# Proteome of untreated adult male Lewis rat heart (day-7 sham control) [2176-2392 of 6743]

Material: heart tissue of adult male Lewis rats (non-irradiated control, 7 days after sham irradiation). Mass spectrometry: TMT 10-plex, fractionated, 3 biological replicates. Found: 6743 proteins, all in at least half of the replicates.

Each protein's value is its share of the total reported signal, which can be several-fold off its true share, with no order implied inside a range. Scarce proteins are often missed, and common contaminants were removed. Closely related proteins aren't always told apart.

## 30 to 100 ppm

| symbol | protein name |
| --- | --- |
| AABR07028748.1 | glyceraldehyde-3-phosphate dehydrogenase (phosphorylating) |
| Abhd11 | Abhydrolase domain-containing 11 |
| Ablim3 | Actin-binding LIM protein family, member 3 |
| Acaca | Acetyl-CoA carboxylase 1 |
| Acbd3 | Acyl-Coenzyme A binding domain containing 3 |
| Ada | Adenosine deaminase |
| Adam10 | Disintegrin and metalloproteinase domain-containing protein 10 |
| Adck1 | AarF domain containing kinase 1 (Predicted) |
| Adrm1 | Proteasomal ubiquitin receptor ADRM1 |
| Afg3l1 | AFG3(ATPase family gene 3)-like 1 (S. cerevisiae) |
| Ahcyl1 | S-adenosylhomocysteine hydrolase-like protein 1 |
| Amacr | Alpha-methylacyl-CoA racemase |
| Ampd2 | AMP deaminase 2 |
| Apoc1 | Apolipoprotein C-I |
| Arhgap18 | Rho GTPase activating protein 18 (Predicted), isoform CRA_a |
| Arhgef10l | Rho guanine nucleotide exchange factor 10-like protein |
| Arpc1b | Actin-related protein 2/3 complex subunit 1B |
| Asmtl | Acetylserotonin O-methyltransferase-like |
| Atp6v0d1 | V-type proton ATPase subunit |
| Atpaf1 | ATP synthase mitochondrial F1 complex assembly factor 1 |
| Banf1 | Barrier-to-autointegration factor |
| C2 | Complement C2 |
| C6 | Complement component C6 |
| Camk2g | Calcium/calmodulin-dependent protein kinase type II subunit gamma |
| Capza1 | F-actin-capping protein subunit alpha-1 |
| Cc2d1b | Coiled-coil and C2 domain-containing protein 1B |
| Ccdc58 | Coiled-coil domain containing 58 (Predicted), isoform CRA_c |
| Ccdc91 | Coiled-coil domain-containing protein 91 |
| Cdc42bpa | Non-specific serine/threonine protein kinase |
| Cdnf | Cerebral dopamine neurotrophic factor |
| Cntln | Centlein |
| Coasy | Coenzyme A synthase |
| Cog5 | Component of oligomeric golgi complex 5 |
| Col4a3 | Collagen type IV alpha 3 chain |
| Cops6 | COP9 (Constitutive photomorphogenic) homolog, subunit 6 (Arabidopsis thaliana) (Predicted), isoform CRA_a |
| Coq2 | 4-hydroxybenzoate polyprenyltransferase, mitochondrial |
| Cox20 | COX20 cytochrome C oxidase assembly factor |
| Crip1 | Cysteine-rich protein 1 |
| Csnk1d | Casein kinase I isoform delta |
| Ctsb | Cathepsin B |
| Cyp4b1 | Cytochrome P450 4B1 |
| Diablo | Diablo homolog (Drosophila) |
| Dip2b | Disco-interacting protein 2 homolog B |
| Dmxl1 | Dmx-like 1 |
| Dnajc10 | DnaJ homolog subfamily C member 10 |
| Dnajc8 | DnaJ homolog subfamily C member 8 |
| Ecm1 | Extracellular matrix protein 1 |
| Eif4e | Eukaryotic translation initiation factor 4E |
| Emilin2 | Elastin microfibril interfacer 2 |
| Entpd2 | Ectonucleoside triphosphate diphosphohydrolase 2 |
| Eps15 | Epidermal growth factor receptor pathway substrate 15 |
| Ero1a | ERO1-like protein alpha |
| Ethe1 | ETHE1, persulfide dioxygenase |
| Exoc5 | Exocyst complex component 5 |
| Exoc6 | Exocyst complex component |
| Exoc7 | Exocyst complex component 7 |
| F12 | Coagulation factor XII |
| Fam49b | Fam49b protein |
| Fam98a | Protein FAM98A |
| Fastkd2 | FAST kinase domain-containing protein 2, mitochondrial |
| Filip1l | Filamin A-interacting protein 1-like |
| Fmnl3 | Formin-like 3 |
| Fsd1l | Fibronectin type III and SPRY domain-containing 1-like |
| Fyn | Tyrosine-protein kinase Fyn |
| Gnpat | Dihydroxyacetone phosphate acyltransferase |
| Gpam | Glycerol-3-phosphate acyltransferase 1, mitochondrial |
| Gpc4 | Glypican 4 |
| Gps1 | COP9 signalosome complex subunit 1 |
| Gstm1 | Glutathione S-transferase Mu 1 |
| Gtpbp1 | GTP-binding protein 1 |
| Guk1 | Guanylate kinase 1, isoform CRA_b |
| H2afx | Histone H2A |
| hdac6 | Histone deacetylase |
| Herc4 | Probable E3 ubiquitin-protein ligase HERC4 |
| Hmbs | Porphobilinogen deaminase |
| Hmgn5 | High mobility group nucleosome-binding domain-containing protein 5 |
| Hscb | HscB mitochondrial iron-sulfur cluster co-chaperone |
| Hspa12a | Heat shock 70kDa protein 12A (Predicted), isoform CRA_a |
| Htt | Huntingtin |
| Ifit2 | Interferon-induced protein with tetratricopeptide repeats 2 |
| Iqgap2 | IQ motif-containing GTPase-activating protein 2 |
| Irgm | Immunity-related GTPase family M protein |
| Isca2 | Iron-sulfur cluster assembly 2 |
| Jcad | Junctional cadherin 5-associated |
| Limd1 | LIM domain-containing protein 1 |
| Lin7c | Protein lin-7 homolog C |
| Lnpk | Limb and neural patterns |
| LOC103694869 | Isochorismatase domain-containing protein 1 |
| LOC683897 | RCG58555, isoform CRA_a |
| Lrrc39 | Leucine-rich repeat-containing protein 39 |
| Lrrc8a | Volume-regulated anion channel subunit LRRC8A |
| Map1lc3a | Microtubule-associated protein 1 light chain 3 alpha |
| Mcc | MCC, WNT-signaling pathway regulator |
| Micu1 | Calcium uptake protein 1, mitochondrial |
| Mpi | Mannose-6-phosphate isomerase |
| Mrm3 | Mitochondrial rRNA methyltransferase 3 |
| Mrpl19 | Mitochondrial ribosomal protein L19 |
| Mrpl2 | Large ribosomal subunit protein uL2m |
| Mrpl21 | Mitochondrial ribosomal protein L21 |
| Mrpl27 | Mitochondrial ribosomal protein L27 |
| Mrpl28 | Mitochondrial ribosomal protein L28 |
| Mrpl41 | Large ribosomal subunit protein mL41 |
| Mrpl44 | Mitochondrial ribosomal protein L44 |
| Mrps18a | Mitochondrial ribosomal protein S18A |
| Mrrf | Ribosome-recycling factor, mitochondrial |
| Mterf2 | Transcription termination factor 2, mitochondrial |
| Mycbp | Myc-binding protein |
| Myo1e | Unconventional myosin-Ie |
| Nae1 | NEDD8-activating enzyme E1 regulatory subunit |
| Nars2 | Asparaginyl-tRNA synthetase 2, mitochondrial |
| Nde1 | Nuclear distribution protein nudE homolog 1 |
| Nedd4l | E3 ubiquitin-protein ligase NEDD4-like |
| Nek9 | NIMA-related kinase 9 |
| Nemf | Ribosome quality control complex subunit NEMF |
| Nipbl | Nipped-B protein |
| Npr2 | Atrial natriuretic peptide receptor 2 |
| Nptn | Neuroplastin |
| Nudt8 | Nudix hydrolase 8 |
| Pard3b | Par-3 family cell polarity regulator beta |
| Pdap1 | 28 kDa heat- and acid-stable phosphoprotein |
| Pde2a | Phosphodiesterase |
| Pde3a | cGMP-inhibited 3',5'-cyclic phosphodiesterase 3A |
| Pde4b | 3',5'-cyclic-AMP phosphodiesterase 4B |
| Pdk4 | Pyruvate dehydrogenase kinase, isoenzyme 4 |
| Pepd | Xaa-Pro dipeptidase |
| Pigt | Phosphatidylinositol glycan anchor biosynthesis, class T |
| Plxnd1 | Plexin D1 |
| Pm20d2 | Peptidase M20 domain-containing protein 2 |
| Ppat | Amidophosphoribosyltransferase |
| Ppp2r5c | Serine/threonine-protein phosphatase 2A 56 kDa regulatory subunit |
| Prkab1 | 5'-AMP-activated protein kinase subunit beta-1 |
| Prkacb | cAMP-dependent protein kinase catalytic subunit beta |
| Prmt1 | Protein arginine N-methyltransferase 1 |
| Prmt5 | Protein arginine N-methyltransferase 5 |
| Prorp | Mitochondrial ribonuclease P catalytic subunit |
| Psmb2 | Proteasome subunit beta type-2 |
| Psme4 | Proteasome activator subunit 4 |
| Pspc1 | Paraspeckle component 1 |
| Ptprm | Protein tyrosine phosphatase, receptor type, M |
| Rab21 | Ras-related protein Rab-21 |
| Rab35 | Ras-related protein Rab-35 |
| Rab4a | Ras-related protein Rab-4A |
| Rab8a | Ras-related protein Rab-8A |
| Rad23a | RAD23 homolog A, nucleotide excision repair protein |
| Ralgapa1 | Ral GTPase-activating protein subunit alpha-1 |
| Rap1gap2 | RAP1 GTPase-activating protein 2 |
| Rbpms2 | RNA binding protein, mRNA processing factor 2 |
| Rexo2 | Oligoribonuclease, mitochondrial |
| Rftn1 | Raftlin lipid raft linker 1 |
| Rpl35 | Large ribosomal subunit protein uL29 |
| Rps23 | Small ribosomal subunit protein uS12 |
| Rps26 | Small ribosomal subunit protein eS26 |
| Rptor | Regulatory-associated protein of MTOR, complex 1 |
| Rtn2 | Reticulon-2 |
| S100a13 | S100 calcium-binding protein A13 |
| Sdhd | Succinate dehydrogenase [ubiquinone] cytochrome b small subunit, mitochondrial |
| Sec61b | Protein transport protein Sec61 subunit beta |
| Slc12a2 | Solute carrier family 12 member 2 |
| Slc25a1 | Tricarboxylate transport protein, mitochondrial |
| Slc25a35 | Similar to solute carrier family 25, member 35, isoform CRA_a |
| Slc4a3 | Anion exchange protein 3 |
| Slfn5 | Schlafen family member 5 |
| Sltm | RCG56631, isoform CRA_d |
| Smchd1 | Structural maintenance of chromosomes flexible hinge domain-containing 1 |
| Sntb2 | Syntrophin, beta 2 |
| Srsf4 | Serine and arginine-rich-splicing factor 4 |
| Ssbp1 | Single-stranded DNA-binding protein, mitochondrial |
| Sspn | Sarcospan |
| Stom | RCG45489, isoform CRA_a |
| Strip1 | Striatin-interacting protein 1 |
| Sun1 | Sad1 and UNC84 domain-containing 1 |
| Sypl1 | Synaptophysin-like 1 |
| Taco1 | Translational activator of cytochrome c oxidase 1 |
| Tanc1 | Protein TANC1 |
| Tapbp | TAP binding protein |
| Tapt1 | Transmembrane anterior posterior transformation 1 |
| Tbc1d15 | TBC1 domain family, member 15 |
| Tesc | Tescalcin |
| Thnsl1 | Threonine synthase-like 1 |
| Timm8a | Mitochondrial import inner membrane translocase subunit Tim8 A |
| Timm9 | Mitochondrial import inner membrane translocase subunit Tim9 |
| Tmem177 | Transmembrane protein 177 |
| Tmem201 | Transmembrane protein 201 |
| Tmf1 | RCG56136, isoform CRA_a |
| Tnpo1 | Transportin 1 |
| Tomm22 | Mitochondrial import receptor subunit TOM22 homolog |
| Top3b | DNA topoisomerase |
| Tppp3 | Tubulin polymerization-promoting protein family member 3 |
| Trappc11 | Trafficking protein particle complex 11 |
| Trappc3 | Trafficking protein particle complex subunit 3 |
| Trmu | Mitochondrial tRNA-specific 2-thiouridylase 1 |
| Ttc19 | Tetratricopeptide repeat protein 19, mitochondrial |
| Twf1 | Twinfilin-1 |
| Txn2 | Thioredoxin, mitochondrial |
| Uap1 | UDP-N-acetylglucosamine pyrophosphorylase 1 |
| Uba2 | SUMO-activating enzyme subunit 2 |
| Ube2n | Ubiquitin-conjugating enzyme E2 N |
| Ube2o | Ubiquitin-conjugating enzyme E2O |
| Ube3a | Ubiquitin protein ligase E3A |
| Umps | Uridine monophosphate synthetase |
| Usp10 | Ubiquitin carboxyl-terminal hydrolase 10 |
| Usp19 | RCG25629, isoform CRA_a |
| Vars2 | Valine--tRNA ligase, mitochondrial |
| Vldlr | Very low-density lipoprotein receptor |
| Vps11 | Vps11 protein |
| Vps39 | VPS39 HOPS complex subunit |
| Vps41 | Vacuolar protein sorting-associated protein 41 homolog |
| Vwa1 | von Willebrand factor A domain-containing protein 1 |
| Wasf2 | WAS protein family, member 2 |
| Wdr48 | WD repeat domain 48 |
| Wnk2 | WNK lysine deficient protein kinase 2 |
| Xpnpep2 | Xaa-Pro aminopeptidase 2 |
| Ythdc2 | YTH domain-containing 2 |
| Ythdf3 | YTH N(6)-methyladenosine RNA-binding protein 3 |
| Zfr | Zinc finger RNA-binding protein |
| Zfyve1 | Zinc finger FYVE-type-containing 1 |
| Zzef1 | Zinc finger ZZ-type and EF-hand domain-containing 1 |